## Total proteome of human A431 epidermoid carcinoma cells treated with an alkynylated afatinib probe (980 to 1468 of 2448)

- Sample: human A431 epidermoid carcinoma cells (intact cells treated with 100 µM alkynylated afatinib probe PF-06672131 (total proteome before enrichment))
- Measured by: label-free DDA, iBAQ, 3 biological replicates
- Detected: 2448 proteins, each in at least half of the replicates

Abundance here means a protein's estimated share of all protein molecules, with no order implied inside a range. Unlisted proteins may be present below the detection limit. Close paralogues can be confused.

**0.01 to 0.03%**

| gene | protein name |
| --- | --- |
| ABCD3 | ATP-binding cassette sub-family D member 3 |
| ACADM | Medium-chain specific acyl-CoA dehydrogenase, mitochondrial |
| ACAT2 | Acetyl-CoA acetyltransferase, cytosolic |
| ACOT7 | Cytosolic acyl coenzyme A thioester hydrolase |
| ACOT9 | Acyl-coenzyme A thioesterase 9, mitochondrial |
| ADSL | Adenylosuccinate lyase |
| AFG3L2 | Mitochondrial inner membrane m-AAA protease component AFG3L2 |
| AK3 | GTP:AMP phosphotransferase AK3, mitochondrial |
| AK4 | Adenylate kinase 4, mitochondrial |
| ALCAM | CD166 antigen |
| ALDH1B1 | Aldehyde dehydrogenase X, mitochondrial |
| ALDH6A1 | Methylmalonate-semialdehyde/malonate-semialdehyde dehydrogenase [acylating], mitochondrial |
| ALDOC | Fructose-bisphosphate aldolase C |
| ALYREF | THO complex subunit 4 |
| AP1B1 | AP-1 complex subunit beta-1 |
| AP1G1 | AP-1 complex subunit gamma-1 |
| AP1M2 | AP-1 complex subunit mu-2 |
| AP2A1 | AP-2 complex subunit alpha-1 |
| AP2M1 | AP-2 complex subunit mu |
| AP3S1 | AP-3 complex subunit sigma-1 |
| APEH | Acylamino-acid-releasing enzyme |
| ARF5 | ADP-ribosylation factor 5 |
| ARF6 | ADP-ribosylation factor 6 |
| ARHGDIB | Rho GDP-dissociation inhibitor 2 |
| ARL2 | ADP-ribosylation factor-like protein 2 |
| ARL3 | ADP-ribosylation factor-like protein 3 |
| ARL8A/ARL8B | ADP-ribosylation factor-like protein 8A |
| ARPC1B | Actin-related protein 2/3 complex subunit 1B |
| ARPC5L | Actin-related protein 2/3 complex subunit 5-like protein |
| ASS1 | Argininosuccinate synthase |
| ATP6V1A | V-type proton ATPase catalytic subunit A |
| ATP6V1C1 | V-type proton ATPase subunit C 1 |
| BAIAP2 | BAR/IMD domain-containing adapter protein 2 |
| BANF1 | Barrier-to-autointegration factor |
| BCAT1 | Branched-chain-amino-acid aminotransferase, cytosolic |
| BCCIP | BRCA2 and CDKN1A-interacting protein |
| BID | BH3-interacting domain death agonist |
| BLMH | Bleomycin hydrolase |
| BRK1 | Protein BRICK1 |
| BUD31 | Protein BUD31 homolog |
| BYSL | Bystin |
| C1orf122 | Uncharacterized protein C1orf122 |
| C1QBP | Complement component 1 Q subcomponent-binding protein, mitochondrial |
| CALU | Calumenin |
| CARS1 | Cysteine--tRNA ligase, cytoplasmic |
| CAT | Catalase |
| CBX5 | Chromobox protein homolog 5 |
| CCAR2 | Cell cycle and apoptosis regulator protein 2 |
| CCDC6 | Coiled-coil domain-containing protein 6 |
| CDC5L | Cell division cycle 5-like protein |
| CDK2 | Cyclin-dependent kinase 2 |
| CHLSN | Protein cholesin |
| CLINT1 | Clathrin interactor 1 |
| CLNS1A | Methylosome subunit pICln |
| CLPX | ATP-dependent clpX-like chaperone, mitochondrial |
| CNBP | CCHC-type zinc finger nucleic acid binding protein |
| CNP | 2',3'-cyclic-nucleotide 3'-phosphodiesterase |
| CNPY3 | Protein canopy homolog 3 |
| COLGALT1 | Procollagen galactosyltransferase 1 |
| COPB1 | Coatomer subunit beta |
| COPS4 | COP9 signalosome complex subunit 4 |
| COPS5 | COP9 signalosome complex subunit 5 |
| CORO1B | Coronin-1B |
| CPSF6 | Cleavage and polyadenylation specificity factor subunit 6 |
| CSRP1 | Cysteine and glycine-rich protein 1 |
| CTNNBL1 | Beta-catenin-like protein 1 |
| CTNND1 | Catenin delta-1 |
| CTPS1 | CTP synthase 1 |
| CTSZ | Cathepsin Z |
| CYB5A | Cytochrome b5 |
| CYC1 | Cytochrome c1, heme protein, mitochondrial |
| CYP51A1 | Lanosterol 14-alpha demethylase |
| CZIB | CXXC motif containing zinc binding protein |
| DBT | Lipoamide acyltransferase component of branched-chain alpha-keto acid dehydrogenase complex, mitochondrial |
| DDRGK1 | DDRGK domain-containing protein 1 |
| DDX19B | ATP-dependent RNA helicase DDX19B |
| DDX39B | Spliceosome RNA helicase DDX39B |
| DDX46 | Probable ATP-dependent RNA helicase DDX46 |
| DHCR24 | Delta(24)-sterol reductase |
| DHFR | Dihydrofolate reductase |
| DIAPH1 | Protein diaphanous homolog 1 |
| DLD | Dihydrolipoyl dehydrogenase, mitochondrial |
| DPP3 | Dipeptidyl peptidase 3 |
| DRG1 | Developmentally-regulated GTP-binding protein 1 |
| DSP | Desmoplakin |
| DTYMK | Thymidylate kinase |
| DUSP3 | Dual specificity protein phosphatase 3 |
| DYNC1H1 | Cytoplasmic dynein 1 heavy chain 1 |
| DYNC1I2 | Cytoplasmic dynein 1 intermediate chain 2 |
| DYNC1LI2 | Cytoplasmic dynein 1 light intermediate chain 2 |
| ECI1 | Enoyl-CoA delta isomerase 1, mitochondrial |
| ECI2 | Enoyl-CoA delta isomerase 2 |
| EHD2 | EH domain-containing protein 2 |
| EIF2AK2 | Interferon-induced, double-stranded RNA-activated protein kinase |
| EIF2B1 | Translation initiation factor eIF2B subunit alpha |
| EIF2B2 | Translation initiation factor eIF2B subunit beta |
| EIF3A | Eukaryotic translation initiation factor 3 subunit A |
| EIF3K | Eukaryotic translation initiation factor 3 subunit K |
| EIF3M | Eukaryotic translation initiation factor 3 subunit M |
| EIF4A2 | Eukaryotic initiation factor 4A-II |
| EIF4B | Eukaryotic translation initiation factor 4B |
| EIF4G2 | Eukaryotic translation initiation factor 4 gamma 2 |
| EIF5B | Eukaryotic translation initiation factor 5B |
| EPS8L2 | Epidermal growth factor receptor kinase substrate 8-like protein 2 |
| ERAP1 | Endoplasmic reticulum aminopeptidase 1 |
| ERLIN1 | Erlin-1 |
| ERP44 | Endoplasmic reticulum resident protein 44 |
| ESYT1 | Extended synaptotagmin-1 |
| FADD | FAS-associated death domain protein |
| FAF2 | FAS-associated factor 2 |
| FAH | Fumarylacetoacetase |
| FAHD1 | Oxaloacetate tautomerase FAHD1, mitochondrial |
| FAM136A | Protein FAM136A |
| FBXO2 | F-box only protein 2 |
| FIP1L1 | Pre-mRNA 3'-end-processing factor FIP1 |
| FKBP1A | Peptidyl-prolyl cis-trans isomerase FKBP1A |
| FKBP8 | Peptidyl-prolyl cis-trans isomerase FKBP8 |
| FLYWCH2 | FLYWCH family member 2 |
| FUBP3 | Far upstream element-binding protein 3 |
| GCLC | Glutamate--cysteine ligase catalytic subunit |
| GDI1 | Rab GDP dissociation inhibitor alpha |
| GFPT1 | Glutamine--fructose-6-phosphate aminotransferase [isomerizing] 1 |
| GINS3 | DNA replication complex GINS protein PSF3 |
| GIPC1 | PDZ domain-containing protein GIPC1 |
| GLS | Glutaminase kidney isoform, mitochondrial |
| GM2A | Ganglioside GM2 activator |
| GMFB | Glia maturation factor beta |
| GNG10 | Guanine nucleotide-binding protein G(I)/G(S)/G(O) subunit gamma-10 |
| GNG5 | Guanine nucleotide-binding protein G(I)/G(S)/G(O) subunit gamma-5 |
| GORASP2 | Golgi reassembly-stacking protein 2 |
| GPD1L | Glycerol-3-phosphate dehydrogenase 1-like protein |
| GRB2 | Growth factor receptor-bound protein 2 |
| GRHPR | Glyoxylate reductase/hydroxypyruvate reductase |
| GSTM3 | Glutathione S-transferase Mu 3 |
| GTF2I | General transcription factor II-I |
| HADH | Hydroxyacyl-coenzyme A dehydrogenase, mitochondrial |
| HCFC1 | Host cell factor 1 |
| HDLBP | Vigilin |
| HEBP2 | Heme-binding protein 2 |
| HIBADH | 3-hydroxyisobutyrate dehydrogenase, mitochondrial |
| HMGA2 | High mobility group protein HMGI-C |
| HMGN1 | Non-histone chromosomal protein HMG-14 |
| HNRNPH2 | Heterogeneous nuclear ribonucleoprotein H2 |
| HNRNPUL1 | Heterogeneous nuclear ribonucleoprotein U-like protein 1 |
| HSPBP1 | Hsp70-binding protein 1 |
| IDE | Insulin-degrading enzyme |
| IFI16 | Gamma-interferon-inducible protein 16 |
| IMPA1 | Inositol monophosphatase 1 |
| IPO4 | Importin-4 |
| IPO7 | Importin-7 |
| ISOC2 | Isochorismatase domain-containing protein 2 |
| IST1 | IST1 homolog |
| KHDRBS1 | KH domain-containing, RNA-binding, signal transduction-associated protein 1 |
| KPNA1 | Importin subunit alpha-5 |
| KPNA3 | Importin subunit alpha-4 |
| KPNA4 | Importin subunit alpha-3 |
| KRR1 | KRR1 small subunit processome component homolog |
| LAMP1 | Lysosome-associated membrane glycoprotein 1 |
| LARP4B | La-related protein 4B |
| LCN2 | Neutrophil gelatinase-associated lipocalin |
| LGALS3BP | Galectin-3-binding protein |
| LMAN1 | Protein ERGIC-53 |
| LONP1 | Lon protease homolog, mitochondrial |
| LRRC47 | Leucine-rich repeat-containing protein 47 |
| LSM4 | U6 snRNA-associated Sm-like protein LSm4 |
| LSM7 | U6 snRNA-associated Sm-like protein LSm7 |
| LSR | Lipolysis-stimulated lipoprotein receptor |
| MAP4 | Microtubule-associated protein 4 |
| MBOAT7 | Membrane-bound acylglycerophosphatidylinositol O-acyltransferase MBOAT7 |
| ME1 | NADP-dependent malic enzyme |
| MESD | LRP chaperone MESD |
| METAP1 | Methionine aminopeptidase 1 |
| METAP2 | Methionine aminopeptidase 2 |
| MOGS | Mannosyl-oligosaccharide glucosidase |
| MOV10 | Helicase MOV-10 |
| MRPS22 | Small ribosomal subunit protein mS22 |
| MT-ND4 | NADH-ubiquinone oxidoreductase chain 4 |
| MTCH2 | Mitochondrial carrier homolog 2 |
| MTX2 | Metaxin-2 |
| MVP | Major vault protein |
| MYCBP | c-Myc-binding protein |
| NAA15 | N-alpha-acetyltransferase 15, NatA auxiliary subunit |
| NAE1 | NEDD8-activating enzyme E1 regulatory subunit |
| NAGK | N-acetyl-D-glucosamine kinase |
| NAPG | Gamma-soluble NSF attachment protein |
| NASP | Nuclear autoantigenic sperm protein |
| NCAPH | Condensin complex subunit 2 |
| NCEH1 | Neutral cholesterol ester hydrolase 1 |
| NCSTN | Nicastrin |
| NDUFB9 | NADH dehydrogenase [ubiquinone] 1 beta subcomplex subunit 9 |
| NDUFS3 | NADH dehydrogenase [ubiquinone] iron-sulfur protein 3, mitochondrial |
| NIBAN2 | Protein Niban 2 |
| NIFK | MKI67 FHA domain-interacting nucleolar phosphoprotein |
| NMI | N-myc-interactor |
| NMT1 | Glycylpeptide N-tetradecanoyltransferase 1 |
| NOLC1 | Nucleolar and coiled-body phosphoprotein 1 |
| NOMO2 | BOS complex subunit NOMO2 |
| NPLOC4 | Nuclear protein localization protein 4 homolog |
| NSDHL | Sterol-4-alpha-carboxylate 3-dehydrogenase, decarboxylating |
| NSF | Vesicle-fusing ATPase |
| NT5C2 | Cytosolic purine 5'-nucleotidase |
| NT5DC1 | 5'-nucleotidase domain-containing protein 1 |
| NUDCD1 | NudC domain-containing protein 1 |
| NUP37 | Nucleoporin Nup37 |
| NUP50 | Nuclear pore complex protein Nup50 |
| OCIAD2 | OCIA domain-containing protein 2 |
| OGDH | 2-oxoglutarate dehydrogenase complex component E1 |
| PABPN1 | Polyadenylate-binding protein 2 |
| PACSIN2 | Protein kinase C and casein kinase substrate in neurons protein 2 |
| PAFAH1B1 | Platelet-activating factor acetylhydrolase IB subunit beta |
| PAFAH1B2 | Platelet-activating factor acetylhydrolase IB subunit alpha2 |
| PAWR | PRKC apoptosis WT1 regulator protein |
| PCLAF | PCNA-associated factor |
| PCYT1A | Choline-phosphate cytidylyltransferase A |
| PDIA5 | Protein disulfide-isomerase A5 |
| PDXDC1 | Pyridoxal-dependent decarboxylase domain-containing protein 1 |
| PEA15 | Astrocytic phosphoprotein PEA-15 |
| PGM2 | Phosphopentomutase |
| PGM3 | Phosphoacetylglucosamine mutase |
| PITPNB | Phosphatidylinositol transfer protein beta isoform |
| PKP3 | Plakophilin-3 |
| PLAA | Phospholipase A-2-activating protein |
| PLPBP | Pyridoxal phosphate homeostasis protein |
| PLS1 | Plastin-1 |
| PLSCR1 | Phospholipid scramblase 1 |
| PNPT1 | Polyribonucleotide nucleotidyltransferase 1, mitochondrial |
| POLDIP3 | Polymerase delta-interacting protein 3 |
| POLR2E | DNA-directed RNA polymerases I, II, and III subunit RPABC1 |
| POLR2G | DNA-directed RNA polymerase II subunit RPB7 |
| PON2 | Serum paraoxonase/arylesterase 2 |
| PPAT | Amidophosphoribosyltransferase |
| PPCS | Phosphopantothenate--cysteine ligase |
| PPID | Peptidyl-prolyl cis-trans isomerase D |
| PPIH | Peptidyl-prolyl cis-trans isomerase H |
| PPIL1 | Peptidyl-prolyl cis-trans isomerase-like 1 |
| PREP | Prolyl endopeptidase |
| PRKAR1A | cAMP-dependent protein kinase type I-alpha regulatory subunit |
| PRKAR2A | cAMP-dependent protein kinase type II-alpha regulatory subunit |
| PRMT5 | Protein arginine N-methyltransferase 5 |
| PRPF40A | Pre-mRNA-processing factor 40 homolog A |
| PRPF8 | Pre-mRNA-processing-splicing factor 8 |
| PSMD1 | 26S proteasome non-ATPase regulatory subunit 1 |
| PSMD3 | 26S proteasome non-ATPase regulatory subunit 3 |
| PSMD6 | 26S proteasome non-ATPase regulatory subunit 6 |
| PTGFRN | Prostaglandin F2 receptor negative regulator |
| PTGR1 | Prostaglandin reductase 1 |
| PTPN1 | Tyrosine-protein phosphatase non-receptor type 1 |
| PURB | Transcriptional regulator protein Pur-beta |
| PXN | Paxillin |
| PYGL | Glycogen phosphorylase, liver form |
| RAB14 | Ras-related protein Rab-14 |
| RAB1B | Ras-related protein Rab-1B |
| RAB34 | Ras-related protein Rab-34 |
| RAB3B | Ras-related protein Rab-3B |
| RABGGTB | Geranylgeranyl transferase type-2 subunit beta |
| RAC2 | Ras-related C3 botulinum toxin substrate 2 |
| RAE1 | mRNA export factor RAE1 |
| RANBP3 | Ran-binding protein 3 |
| RAP2B/RAP2A | Ras-related protein Rap-2b |
| RBM12 | RNA-binding protein 12 |
| RBM25 | RNA-binding protein 25 |
| RBM39 | RNA-binding protein 39 |
| RBM4/RBM4B | RNA-binding protein 4 |
| RBMX | RNA-binding motif protein, X chromosome |
| RGS10 | Regulator of G-protein signaling 10 |
| RHEB | GTP-binding protein Rheb |
| RPA2 | Replication protein A 32 kDa subunit |
| RPL14 | Large ribosomal subunit protein eL14 |
| RPL17 | Large ribosomal subunit protein uL22 |
| RPL37A/RPL37AP8 | Large ribosomal subunit protein eL43 |
| RPS19 | Small ribosomal subunit protein eS19 |
| RRAS2 | Ras-related protein R-Ras2 |
| RRM1 | Ribonucleoside-diphosphate reductase large subunit |
| RRP1 | Ribosomal RNA processing protein 1 homolog A |
| RTRAF | RNA transcription, translation and transport factor protein |
| RWDD1 | RWD domain-containing protein 1 |
| S100A2 | Protein S100-A2 |
| SAFB | Scaffold attachment factor B1 |
| SAR1A | Small COPII coat GTPase SAR1A |
| SAR1B | Small COPII coat GTPase SAR1B |
| SCFD1 | Sec1 family domain-containing protein 1 |
| SCPEP1 | Retinoid-inducible serine carboxypeptidase |
| SCRN1 | Secernin-1 |
| SDHA | Succinate dehydrogenase [ubiquinone] flavoprotein subunit, mitochondrial |
| SDHB | Succinate dehydrogenase [ubiquinone] iron-sulfur subunit, mitochondrial |
| SEC13 | Protein SEC13 homolog |
| SEC23B | Protein transport protein Sec23B |
| SEC24C | Protein transport protein Sec24C |
| SEPHS1 | Selenide, water dikinase 1 |
| SF3B2 | Splicing factor 3B subunit 2 |
| SKIC8 | Superkiller complex protein 8 |
| SKP1 | S-phase kinase-associated protein 1 |
| SLC25A11 | Mitochondrial 2-oxoglutarate/malate carrier protein |
| SLC2A1 | Solute carrier family 2, facilitated glucose transporter member 1 |
| SLC35B2 | Adenosine 3'-phospho 5'-phosphosulfate transporter 1 |
| SLC38A5 | Sodium-coupled neutral amino acid transporter 5 |
| SMC1A | Structural maintenance of chromosomes protein 1A |
| SMC2 | Structural maintenance of chromosomes protein 2 |
| SMC4 | Structural maintenance of chromosomes protein 4 |
| SNAP29 | Synaptosomal-associated protein 29 |
| SNAPIN | SNARE-associated protein Snapin |
| SNRNP200 | U5 small nuclear ribonucleoprotein 200 kDa helicase |
| SNW1 | SNW domain-containing protein 1 |
| SNX1 | Sorting nexin-1 |
| SNX12 | Sorting nexin-12 |
| SNX5 | Sorting nexin-5 |
| SPTAN1 | Spectrin alpha chain, non-erythrocytic 1 |
| SPTBN1 | Spectrin beta chain, non-erythrocytic 1 |
| SQOR | Sulfide:quinone oxidoreductase, mitochondrial |
| SRC | Proto-oncogene tyrosine-protein kinase Src |
| SRP54 | Signal recognition particle subunit SRP54 |
| SRP68 | Signal recognition particle subunit SRP68 |
| SRP72 | Signal recognition particle subunit SRP72 |
| SRRT | Serrate RNA effector molecule homolog |
| SRSF10 | Serine/arginine-rich splicing factor 10 |
| SRXN1 | Sulfiredoxin-1 |
| SSR4 | Translocon-associated protein subunit delta |
| SSRP1 | FACT complex subunit SSRP1 |
| STAT1 | Signal transducer and activator of transcription 1-alpha/beta |
| STAT3 | Signal transducer and activator of transcription 3 |
| STAU1 | Double-stranded RNA-binding protein Staufen homolog 1 |
| STK24 | Serine/threonine-protein kinase 24 |
| SUCLG1 | Succinate--CoA ligase [ADP/GDP-forming] subunit alpha, mitochondrial |
| SUMF2 | Inactive C-alpha-formylglycine-generating enzyme 2 |
| SUPT16H | FACT complex subunit SPT16 |
| SYPL1 | Synaptophysin-like protein 1 |
| TAF15 | TATA-binding protein-associated factor 2N |
| TAX1BP3 | Tax1-binding protein 3 |
| TBCB | Tubulin-folding cofactor B |
| TBCC | Tubulin-specific chaperone C |
| TCOF1 | Treacle protein |
| TFAM | Transcription factor A, mitochondrial |
| THRAP3 | Thyroid hormone receptor-associated protein 3 |
| THUMPD1 | THUMP domain-containing protein 1 |
| TIGAR | Fructose-2,6-bisphosphatase TIGAR |
| TIMM50 | Mitochondrial import inner membrane translocase subunit TIM50 |
| TJP2 | Tight junction protein 2 |
| TM9SF3 | Transmembrane 9 superfamily member 3 |
| TMEM165 | Putative divalent cation/proton antiporter TMEM165 |
| TMEM33 | Transmembrane protein 33 |
| TOMM70 | Mitochondrial import receptor subunit TOM70 |
| TOR1AIP1 | Torsin-1A-interacting protein 1 |
| TPM1 | Tropomyosin alpha-1 chain |
| TPP2 | Tripeptidyl-peptidase 2 |
| TPR | Nucleoprotein TPR |
| TPT1 | Translationally-controlled tumor protein |
| TRAPPC3 | Trafficking protein particle complex subunit 3 |
| TRMT10C | tRNA methyltransferase 10 homolog C |
| TSNAX | Translin-associated protein X |
| TTC1 | Tetratricopeptide repeat protein 1 |
| TUBA1C | Tubulin alpha-1C chain |
| TXLNA | Alpha-taxilin |
| TXNDC12 | Thioredoxin domain-containing protein 12 |
| UBA3 | NEDD8-activating enzyme E1 catalytic subunit |
| UBA5 | Ubiquitin-like modifier-activating enzyme 5 |
| UBAP2L | Ubiquitin-associated protein 2-like |
| UBE2Z | Ubiquitin-conjugating enzyme E2 Z |
| UBXN7 | UBX domain-containing protein 7 |
| UCK2/UCK1 | Uridine-cytidine kinase 2 |
| UFC1 | Ubiquitin-fold modifier-conjugating enzyme 1 |
| UGGT1 | UDP-glucose:glycoprotein glucosyltransferase 1 |
| UGP2 | UTP--glucose-1-phosphate uridylyltransferase |
| UPP1 | Uridine phosphorylase 1 |
| USP39 | Ubiquitin carboxyl-terminal hydrolase 39 |
| USP7 | Ubiquitin carboxyl-terminal hydrolase 7 |
| VAMP3 | Vesicle-associated membrane protein 3 |
| VARS1 | Valine--tRNA ligase |
| VASP | Vasodilator-stimulated phosphoprotein |
| VPS29 | Vacuolar protein sorting-associated protein 29 |
| VPS4B | Vacuolar protein sorting-associated protein 4B |
| WDR18 | WD repeat-containing protein 18 |
| WDR43 | WD repeat-containing protein 43 |
| XPNPEP1 | Xaa-Pro aminopeptidase 1 |
| YKT6 | Synaptobrevin homolog YKT6 |
| ZMPSTE24 | CAAX prenyl protease 1 homolog |
| ZNF326 | DBIRD complex subunit ZNF326 |

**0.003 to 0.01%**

| gene name | protein name |
| --- | --- |
| AARS2 | Alanine--tRNA ligase, mitochondrial |
| ABCF2 | ATP-binding cassette sub-family F member 2 |
| ACACA | Acetyl-CoA carboxylase 1 |
| AGL | Glycogen debranching enzyme |
| AIMP1 | Aminoacyl tRNA synthase complex-interacting multifunctional protein 1 |
| AK1 | Adenylate kinase isoenzyme 1 |
| AP3B1 | AP-3 complex subunit beta-1 |
| ARPC1A | Actin-related protein 2/3 complex subunit 1A |
| ATP6V1E1/ATP6V1E2 | V-type proton ATPase subunit E 1 |
| BABAM2 | BRISC and BRCA1-A complex member 2 |
| CAPG | Macrophage-capping protein |
| CBR3 | Carbonyl reductase [NADPH] 3 |
| CELF1 | CUGBP Elav-like family member 1 |
| CHMP1A | Charged multivesicular body protein 1a |
| CHMP2A | Charged multivesicular body protein 2a |
| CISD2 | CDGSH iron-sulfur domain-containing protein 2 |
| CLCC1 | Chloride channel CLIC-like protein 1 |
| CLUH | Clustered mitochondria protein homolog |
| CNOT9 | CCR4-NOT transcription complex subunit 9 |
| COPS3 | COP9 signalosome complex subunit 3 |
| COPS6 | COP9 signalosome complex subunit 6 |
| CRK | Adapter molecule crk |
| CSK | Tyrosine-protein kinase CSK |
| DBNL | Drebrin-like protein |
| DCXR | L-xylulose reductase |
| DDX6 | Probable ATP-dependent RNA helicase DDX6 |
| DIABLO | Diablo IAP-binding mitochondrial protein |
| DNAAF5 | Dynein axonemal assembly factor 5 |
| DSG2 | Desmoglein-2 |
| DTD1 | D-aminoacyl-tRNA deacylase 1 |
| EBP | 3-beta-hydroxysteroid-Delta(8),Delta(7)-isomerase |
| ECH1 | Delta(3,5)-Delta(2,4)-dienoyl-CoA isomerase, mitochondrial |
| ECHDC1 | Ethylmalonyl-CoA decarboxylase |
| ECPAS | Proteasome adapter and scaffold protein ECM29 |
| EPHA2 | Ephrin type-A receptor 2 |
| ESRP1 | Epithelial splicing regulatory protein 1 |
| FLOT1 | Flotillin-1 |
| GNL3 | Guanine nucleotide-binding protein-like 3 |
| GRSF1 | G-rich sequence factor 1 |
| GSN | Gelsolin |
| GTF2B | Transcription initiation factor IIB |
| GTF2F1 | General transcription factor IIF subunit 1 |
| HDAC2 | Histone deacetylase 2 |
| HDHD5 | Haloacid dehalogenase-like hydrolase domain-containing 5 |
| HLA-B | HLA class I histocompatibility antigen, B alpha chain |
| HPCAL1/HPCA/NCALD | Hippocalcin-like protein 1 |
| HSPA14 | Heat shock 70 kDa protein 14 |
| HUWE1 | E3 ubiquitin-protein ligase HUWE1 |
| IARS2 | Isoleucine--tRNA ligase, mitochondrial |
| IDH2 | Isocitrate dehydrogenase [NADP], mitochondrial |
| JUNB | Transcription factor JunB |
| LRPAP1 | Alpha-2-macroglobulin receptor-associated protein |
| MAPK3 | Mitogen-activated protein kinase 3 |
| MEMO1 | Protein MEMO1 |
| MLEC | Malectin |
| MRPL17 | Large ribosomal subunit protein bL17m |
| MRPL43 | Large ribosomal subunit protein mL43 |
| MRPS10 | Small ribosomal subunit protein uS10m |
| MRPS25 | Small ribosomal subunit protein mS25 |
| MRPS27 | Small ribosomal subunit protein mS27 |
| MTREX | Exosome RNA helicase MTR4 |
| MYG1 | MYG1 exonuclease |
| MYOF | Myoferlin |
| NAA10 | N-alpha-acetyltransferase 10 |
| NCAPG | Condensin complex subunit 3 |
| NCLN | BOS complex subunit NCLN |
| NDUFB4 | NADH dehydrogenase [ubiquinone] 1 beta subcomplex subunit 4 |
| NEK9 | Serine/threonine-protein kinase Nek9 |
| NGDN | Neuroguidin |
| NIPSNAP2 | Protein NipSnap homolog 2 |
| NOP58 | Nucleolar protein 58 |
| NRDC | Nardilysin |
| NUP155 | Nuclear pore complex protein Nup155 |
| OSTF1 | Osteoclast-stimulating factor 1 |
| OXSR1 | Serine/threonine-protein kinase OSR1 |
| PAIP1 | Polyadenylate-binding protein-interacting protein 1 |
| PCK2 | Phosphoenolpyruvate carboxykinase [GTP], mitochondrial |
| PEF1 | Peflin |
| PPIE | Peptidyl-prolyl cis-trans isomerase E |
| PPM1F | Protein phosphatase 1F |
| PPP1R13L | RelA-associated inhibitor |
| PPP1R7 | Protein phosphatase 1 regulatory subunit 7 |
| PPP2R2A/PPP2R2C/PPP2R2D | Serine/threonine-protein phosphatase 2A 55 kDa regulatory subunit B alpha isoform |
| PQBP1 | Polyglutamine-binding protein 1 |
| PRIM2 | DNA primase large subunit |
| PRMT3 | Protein arginine N-methyltransferase 3 |
| PRPS2 | Ribose-phosphate pyrophosphokinase 2 |
| PTBP3 | Polypyrimidine tract-binding protein 3 |
| PWP1 | Periodic tryptophan protein 1 homolog |
| PYCR1 | Pyrroline-5-carboxylate reductase 1, mitochondrial |
| PYCR2 | Pyrroline-5-carboxylate reductase 2 |
| RAB35 | Ras-related protein Rab-35 |
| RO60 | RNA-binding protein RO60 |
| RPA1 | Replication protein A 70 kDa DNA-binding subunit |
| RRM2 | Ribonucleoside-diphosphate reductase subunit M2 |
| RSL1D1 | Ribosomal L1 domain-containing protein 1 |
| RTCA | RNA 3'-terminal phosphate cyclase |
| SF3B4 | Splicing factor 3B subunit 4 |
| SFXN1 | Sideroflexin-1 |
| SLC29A1 | Equilibrative nucleoside transporter 1 |
| SNAP23 | Synaptosomal-associated protein 23 |
| SNRPE | Small nuclear ribonucleoprotein E |
| SPTLC2 | Serine palmitoyltransferase 2 |
| SRSF5 | Serine/arginine-rich splicing factor 5 |
| THOC6 | THO complex subunit 6 |
| TMX3 | Protein disulfide-isomerase TMX3 |
| U2SURP | U2 snRNP-associated SURP motif-containing protein |
| UBA52/RPS27A/UBB/… | Ubiquitin-ribosomal protein eL40 fusion protein |
| UBA6 | Ubiquitin-like modifier-activating enzyme 6 |
| UTP3 | Something about silencing protein 10 |
| WDR77 | Methylosome protein WDR77 |
| ZNF207 | BUB3-interacting and GLEBS motif-containing protein ZNF207 |
| ZNRD2 | Protein ZNRD2 |